# PF3D7_0202600.2 – Nucleic acid binding protein, putative, Plasmodium falciparum [A0A143ZY32]

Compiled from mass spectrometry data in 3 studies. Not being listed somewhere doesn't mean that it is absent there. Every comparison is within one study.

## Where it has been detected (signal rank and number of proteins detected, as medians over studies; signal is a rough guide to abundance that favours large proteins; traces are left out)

asexual blood stage (Plasmodium falciparum with Homo sapiens) [no. 2600 of 5900 (1 study)]
cultured cells [no. 2400 of 3500 (1 study)]
gametocytes [no. 3200 of 4700 (1 study)]